Oxysterol-binding protein homolog 7 (OSH7), Saccharomyces cerevisiae

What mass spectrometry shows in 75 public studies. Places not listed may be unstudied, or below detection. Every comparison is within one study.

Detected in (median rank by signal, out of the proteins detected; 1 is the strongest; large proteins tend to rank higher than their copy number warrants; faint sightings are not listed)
meiotic cells — rank 880 of 2600 (1 study)
cultured cells — rank 1000 of 3200 (71 studies, middle half 860 to 1200)
colonies — rank 910 of 2500 (1 study)

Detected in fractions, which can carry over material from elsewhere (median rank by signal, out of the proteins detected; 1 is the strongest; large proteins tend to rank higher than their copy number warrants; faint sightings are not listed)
cultured cells, 1,000 g pellet — rank 740 of 3900 (1 study)
cultured cells, 3,000 g pellet — rank 900 of 3900 (1 study)
cultured cells, chromatin — rank 1000 of 4000 (1 study)
cultured cells, 6,000 g pellet — rank 1100 of 4000 (1 study)
cultured cells, crude membranes — rank 1000 of 3500 (1 study)

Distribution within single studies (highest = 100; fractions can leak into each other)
fractions of cultured cells: 1,000 g pellet 100, 3,000 g pellet 81, 6,000 g pellet 60, cytosol 35, down to 78,000 g pellet 4

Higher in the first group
42 °C for 30 min then recovery at 25 °C vs 25 °C, in soluble fraction of Saccharomyces cerevisiae cultures: 1.8× (n=3)
nitrogen limitation (C/N 50) vs carbon limitation, in Saccharomyces cerevisiae chemostat cultures at dilution rate 0.2 per hour: 2.7× (n=2)
nitrogen limitation (C/N 115) vs carbon limitation, in Saccharomyces cerevisiae chemostat cultures at dilution rate 0.2 per hour: 3× (n=2)
42 °C for 30 min vs 25 °C, Hsf1-depleted Msn2/4-deleted cells, in Saccharomyces cerevisiae anchor-away strain cells: 1.7× (n=3)
desiccated and rehydrated soluble fraction vs total lysate, in clarified lysate of Saccharomyces cerevisiae BY4742 cells from log-phase culture: 1.6× (n=3)
ethanol vs glucose as carbon source, wild type, in Saccharomyces cerevisiae cells: 1.9× (n=4)

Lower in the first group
46 °C for 10 min vs 25 °C, in soluble fraction of Saccharomyces cerevisiae cultures: 3.4× (n=3)
atg13 pho81 double deletion vs wild type, both under phosphate starvation, in Saccharomyces cerevisiae W303-derived yeast cells: 1.5× (n=3)

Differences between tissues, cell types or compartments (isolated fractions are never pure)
pellet vs supernatant fraction, unstressed, in high-speed sedimentation fractions of cross-linked lysate of Saccharomyces cerevisiae cells expressing Myc-tagged Tpk3: 3.3× higher (n=3)
Elo3-isolated ER membranes vs whole cell lysate, in Saccharomyces cerevisiae cells expressing Elo3 bait grown in SCD complete medium: 1.3× higher (n=3)
Rtn1-isolated ER membranes vs whole cell lysate, in Saccharomyces cerevisiae cells expressing Rtn1 bait grown in SCD complete medium: 1.4× higher (n=3)

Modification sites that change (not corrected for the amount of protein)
S11 phosphorylation (P38755): nitrogen starvation vs exponential growth, wild type, in Saccharomyces cerevisiae wild-type cells grown in synthetic dextrose complete medium: 1.7× higher (n=6)